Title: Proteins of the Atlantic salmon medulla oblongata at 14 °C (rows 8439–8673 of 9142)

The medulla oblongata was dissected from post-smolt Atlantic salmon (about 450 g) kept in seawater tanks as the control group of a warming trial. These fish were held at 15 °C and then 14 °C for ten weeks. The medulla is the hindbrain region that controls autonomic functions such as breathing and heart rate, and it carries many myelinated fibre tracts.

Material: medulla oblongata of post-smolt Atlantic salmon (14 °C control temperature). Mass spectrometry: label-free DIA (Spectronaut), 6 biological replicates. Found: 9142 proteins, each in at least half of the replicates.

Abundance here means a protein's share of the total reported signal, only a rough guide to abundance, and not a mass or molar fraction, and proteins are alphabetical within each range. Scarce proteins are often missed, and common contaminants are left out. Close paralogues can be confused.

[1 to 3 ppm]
Mth938 domain-containing protein (aamdc); Lysosomal acid phosphatase (acp2); Pituitary adenylate cyclase-activating polypeptide type I receptor isoform X1 (adcyap1r1); N(4)-(Beta-N-acetylglucosaminyl)-L-asparaginase (aga); Methionine aminopeptidase 2 (AMPM2); Ankyrin repeat domain-containing protein 13A isoform X1 (ankrd13a); Adenomatous polyposis coli protein isoform X1 (apc); Amyloid-beta A4 protein (app); ADP-ribosylation factor-related protein 1 (arfrp1); Armadillo repeat-containing protein 4 (armc4); Bardet-Biedl syndrome 2 protein homolog (bbs2); Dynein axonemal intermediate chain 7 (casc1); Coiled-coil domain-containing protein 82 isoform X1 (ccd82); Probable cytosolic iron-sulfur protein assembly protein ciao1-B (ciao1b); Chloride channel protein (clcn6).
Canopy 4 (CNPY4); Complement component C8 gamma chain (CO8G); Conserved oligomeric Golgi complex subunit 8 (COG8); Nuclear cap-binding protein subunit 3 (cssa04h17orf85); Lariat debranching enzyme isoform X1 (dbr1); RNA helicase (DDX41); Exosome complex exonuclease RRP44 isoform X3 (dis3); Dematin isoform X1 (dmtn); Dynein heavy chain 8, axonemal isoform X1 (dnah8); Cytoplasmic dynein 2 light intermediate chain 1 (dync2li1); Dynein light chain Tctex-type 1 isoform X1 (dynlt1); Endoplasmic reticulum-Golgi intermediate compartment protein (ergic1); Exosome complex exonuclease MTR3 (EXOS6); Exosome complex component CSL4 isoform X2 (exosc1); ARF GTPase-activating protein GIT2 isoform X1 (git2).
Glutamate receptor (grin2b); HEAT repeat-containing protein 6 (heatr6); Homer protein homolog 1 isoform X1 (homer1); Intraflagellar transport protein 46 homolog (ift46); G protein-activated inward rectifier potassium channel 1 (kcnj3); LAS1-like (LAS1L); Set1/Ash2 histone methyltransferase complex subunit ASH2 isoform X1 (LOC100194676); RNA helicase (LOC100194728); Ubiquitin carboxyl-terminal hydrolase 24-like isoform X1 (LOC106560231); Torsin-1A-interacting protein 2-like isoform X1 (LOC106560500); Rho guanine nucleotide exchange factor 18-like isoform X1 (LOC106560600); RING finger and SPRY domain-containing protein 1-like (LOC106560854); Kelch-like protein 25 isoform X1 (LOC106560960); Myb/SANT-like DNA-binding domain-containing protein (LOC106561290); ELKS/Rab6-interacting/CAST family member 1-like isoform X1 (LOC106561322).
Thromboxane-A synthase-like (LOC106561393); SH3 and multiple ankyrin repeat domains protein 2-like isoform X1 (LOC106561615); Oxidoreductase HTATIP2-like (LOC106561917); Neural-cadherin-like isoform X1 (LOC106562040); BTB/POZ domain-containing protein kctd15 isoform X1 (LOC106562374); Homer protein homolog 2-like (LOC106562864); 28S ribosomal protein S24, mitochondrial-like (LOC106562909); Leucine-rich repeat transmembrane neuronal protein 4-like isoform X1 (LOC106563222); Bromodomain-containing protein 3-like isoform X1 (LOC106563226); Protein PRRC2B-like isoform X1 (LOC106563257); Leucine-rich repeat transmembrane protein FLRT1-like (LOC106563458); Alpha-1,4 glucan phosphorylase (LOC106563660); Pre-mRNA-splicing factor RBM22 (LOC106563727); PDZ and LIM domain protein 5-like isoform X1 (LOC106564051); Egl nine homolog 1-like (LOC106564814).
Msx2-interacting protein-like isoform X1 (LOC106565133); Unconventional myosin-VI (LOC106565365); CUGBP Elav-like family member 4 isoform X1 (LOC106565371); Synaptotagmin-6-like (LOC106565416); Rab11 family-interacting protein 5-like isoform X1 (LOC106565696); DNA helicase (LOC106565902); Mimecan-like (LOC106566248); Proline-rich transmembrane protein 3-like isoform X1 (LOC106566637); La-related protein 4-like isoform X1 (LOC106566996); Tumor necrosis factor receptor superfamily member 5-like (LOC106567123); C2 domain-containing protein 2-like (LOC106567954); Adenomatous polyposis coli protein-like isoform X1 (LOC106568367); Tyrosine-protein kinase SgK223-like (LOC106568434); Cytospin-A-like (LOC106568622); Tetratricopeptide repeat protein 33-like isoform X1 (LOC106568686).
PERQ amino acid-rich with GYF domain-containing protein 2-like isoform X1 (LOC106568854); UBX domain-containing protein 7-like (LOC106568865); Dipeptidyl aminopeptidase-like protein 6 isoform X1 (LOC106569194); Caytaxin-like isoform X1 (LOC106569610); RING-type E3 ubiquitin transferase (LOC106569745); Integrator complex subunit 3-like isoform X1 (LOC106569880); [tau protein] kinase (LOC106569978); Proline-rich protein PRCC-like isoform X2 (LOC106570205); A-kinase anchor protein 9-like isoform X1 (LOC106570208); Cholesterol 24-hydroxylase-like isoform X1 (LOC106571109); 5'-3' exoribonuclease (LOC106571262); Crooked neck-like protein 1 (LOC106571265); Afadin-like isoform X1 (LOC106571391); Potassium voltage-gated channel subfamily D member 1-like (LOC106572071); acylaminoacyl-peptidase (LOC106572275).
Testis-specific Y-encoded-like protein 1 isoform X1 (LOC106572381); Copine-9-like isoform X1 (LOC106572752); Metallophosphoesterase MPPED2-like (LOC106573238); Ran-binding protein 3-like isoform X1 (LOC106573555); Beta-2-syntrophin-like (LOC106573669); Nuclear receptor coactivator 5-like isoform X1 (LOC106573703); Lipoma-preferred partner homolog (LOC106574096); Actin-like protein 6A (LOC106574142); Anion exchange protein (LOC106574399); Lipoyltransferase 1, mitochondrial-like (LOC106574624); Folate transporter 1-like (LOC106574707); Paraspeckle component 1 (LOC106574719); RNA-binding motif, single-stranded-interacting protein 1-like isoform X1 (LOC106575166); Cytochrome P450 20A1-like isoform X1 (LOC106575178); Glutamate receptor-interacting protein 1-like (LOC106576653).
Uncharacterized protein KIAA1841-like (LOC106577176); Testican-2-like isoform X1 (LOC106577213); Formin-2-like (LOC106577303); Neuralized-like protein 4 isoform X1 (LOC106577658); non-specific serine/threonine protein kinase (LOC106578100); E3 ubiquitin protein ligase (LOC106578267); Conserved oligomeric Golgi complex subunit 7 (LOC106578298); X-ray repair cross-complementing protein 5-like (LOC106578640); Clavesin-1-like (LOC106579585); Ankyrin repeat domain-containing protein 11-like (LOC106579946); non-specific serine/threonine protein kinase (LOC106580530); Transcription elongation factor SPT5 (LOC106580766); non-specific serine/threonine protein kinase (LOC106580867); Reticulon-4 receptor-like 1 (LOC106581170); Protein-tyrosine sulfotransferase (LOC106581522).
Serine/threonine-protein phosphatase 6 regulatory ankyrin repeat subunit B-like isoform X1 (LOC106582316); Interferon-induced guanylate-binding protein 1-like (LOC106582502); Neuropilin-2-like (LOC106582529); Unconventional myosin-X-like (LOC106582557); Kinesin heavy chain isoform 5A-like (LOC106582664); Zinc finger protein 90-like (LOC106582692); Contactin-4-like isoform X1 (LOC106582845); Membrane-associated guanylate kinase, WW and PDZ domain-containing protein 1-like isoform X1 (LOC106583030); Selenocysteine-specific elongation factor-like isoform X1 (LOC106583209); cathepsin X (LOC106583261); procollagen-proline 3-dioxygenase (LOC106583419); Keratin, type II cytoskeletal 8-like (LOC106583605); Histone deacetylase 11-like (LOC106583844); Low-density lipoprotein receptor-related protein 8-like isoform X1 (LOC106584023); Regulator of G-protein signaling 8-like (LOC106584092).
Sulfhydryl oxidase (LOC106584316); Fibulin-1 (LOC106584496); Vesicle-associated membrane protein 8-like isoform X2 (LOC106585118); RING finger and CHY zinc finger domain-containing protein 1-like isoform X1 (LOC106585368); Trans-Golgi network integral membrane protein 2-like isoform X1 (LOC106585618); Drebrin-like protein B (LOC106585805); Collagen alpha-1(IV) chain-like (LOC106586666); Ras-associated and pleckstrin homology domains-containing protein 1-like (LOC106586946); Mitochondrial glycine transporter (LOC106586953); PH domain leucine-rich repeat-containing protein phosphatase 2-like isoform X1 (LOC106587351); WD repeat-containing protein 59-like isoform X1 (LOC106588117); KH domain-containing, RNA-binding, signal transduction-associated protein 1-like (LOC106589082); RNA helicase (LOC106589300); Cerebellar degeneration-related protein 2-like isoform X1 (LOC106589479); Protein outspread-like isoform X1 (LOC106589502).
Amine oxidase (LOC106590278); LIM domain-binding protein 1 isoform X1 (LOC106591328); Ryanodine receptor 2-like (LOC106591405); Magnesium transporter protein 1-like (LOC106592046); GTPase IMAP family member 4-like (LOC106593185); Protein FAM135A-like (LOC106594326); Epidermal growth factor receptor kinase substrate 8-like (LOC106594571); Pre-mRNA 3'-end-processing factor FIP1-like (LOC106594676); Cdc42-interacting protein 4 homolog isoform X1 (LOC106595429); Beta-1-syntrophin-like (LOC106595750); Anion exchange protein (LOC106597086); Protocadherin gamma-A12-like (LOC106597525); Regulator of G-protein signaling 12-like (LOC106599290); Extended synaptotagmin-2-B-like isoform X1 (LOC106599471); Rap guanine nucleotide exchange factor-like 1 isoform X1 (LOC106600822).
MAGUK p55 subfamily member 2-like isoform X1 (LOC106600860); Neuronal pentraxin-2-like (LOC106600900); Procollagen galactosyltransferase 1-like (LOC106600909); KN motif and ankyrin repeat domain-containing protein 2-like (LOC106601060); Protein shisa-9B-like isoform X1 (LOC106601094); G patch domain-containing protein 8-like isoform X1 (LOC106601128); ADP-ribosylation factor-binding protein GGA1-like (LOC106601224); guanylate cyclase (LOC106602731); Transcription elongation factor spt6 (LOC106602907); NHS-like protein 2 (LOC106602950); Pigment epithelium-derived factor-like (LOC106603571); DNA (cytosine-5-)-methyltransferase (LOC106603656); Clathrin interactor 1-like (LOC106604281); EGF-containing fibulin-like extracellular matrix protein 2 isoform X1 (LOC106604716); Alpha-galactosidase (LOC106605016).
Transcriptional repressor p66-beta-like isoform X1 (LOC106605451); Zinc finger protein 318-like (LOC106605918); Transcription factor SPT20 homolog (LOC106606645); Cytoplasmic phosphatidylinositol transfer protein 1-like (LOC106606702); protein kinase C (LOC106607024); Rho GTPase-activating protein 27-like isoform X1 (LOC106607181); Synaptonemal complex protein SC65-like (LOC106607276); Transcription factor COE3-like isoform X1 (LOC106607303); Protein CASC3 (LOC106607498); NADH dehydrogenase [ubiquinone] 1 alpha subcomplex assembly factor 4 (LOC106607726); RNA-binding protein 25-like (LOC106608218); polynucleotide adenylyltransferase (LOC106608231); F-actin monooxygenase (LOC106609145); PHD finger-like domain-containing protein 5A isoform X2 (LOC106609350); AT-rich interactive domain-containing protein 2-like isoform X1 (LOC106609515).
UDP-glucose 4-epimerase (LOC106610806); Ral GTPase-activating protein subunit alpha-1-like isoform X1 (LOC106611173); Melanoma inhibitory activity protein 3-like isoform X1 (LOC106611179); Rap guanine nucleotide exchange factor 2-like isoform X1 (LOC106611555); Fragile X mental retardation protein 1 homolog A-like isoform X1 (LOC106611992); hydroxymethylbilane synthase (LOC106612480); Leucine-rich repeat-containing protein 1-like isoform X1 (LOC106612630); Synergin gamma-like isoform X1 (LOC106612791); Periostin-like isoform X1 (LOC106612876); Remodeling and spacing factor 1-like isoform X1 (LOC106612877); High mobility group nucleosome-binding domain-containing protein 3-like isoform X1 (LOC106612990); Tetratricopeptide repeat protein 39A-like isoform X1 (LOC106613900); LYRIC protein isoform X1 (lyric); C-Jun-amino-terminal kinase-interacting protein 3 isoform X1 (mapk8ip3); Mixed lineage kinase domain-like protein (MLKL).
NADH dehydrogenase [ubiquinone] 1 alpha subcomplex subunit 8 (ndufa8); Nucleoporin p54 isoform X1 (nup54); non-specific serine/threonine protein kinase (pak2); Poly [ADP-ribose] polymerase (parp4); Beta-parvin isoform X2 (parvb); Phosphatidylinositol 4-kinase type 2 (pi4k2b); Protein phosphatase 1 regulatory subunit 37 isoform X1 (ppp1r37); Phosphatidylinositol 3,4,5-trisphosphate-dependent Rac exchanger 2 protein (prex2); DNA-dependent protein kinase catalytic subunit (prkdc); Proteasome subunit beta type-9 (psmb9-a); Prothymosin alpha (PTMA); Pumilio homolog 2 isoform X1 (pum2); Rab9 effector protein with kelch motifs (rabepk); Ankycorbin isoform X1 (rai14); E3 ubiquitin-protein ligase RFWD2 isoform X1 (rfwd2).
NAD-dependent protein deacetylase sirtuin-6 isoform X1 (sirt6); Sorbin and SH3 domain-containing protein 2 isoform X1 (sorbs2); S1 RNA-binding domain-containing protein 1 isoform X1 (srbd1); Erythrocyte band 7 integral membrane protein (STOM); Tuftelin-interacting protein 11 (TFP11); Transformation/transcription domain-associated protein isoform X1 (trrap); Thymosin beta (TYBA); UDP-glucuronosyltransferase (UD2A2); V-type proton ATPase subunit a (VPP3); Zinc finger protein 622 isoform X1 (znf622).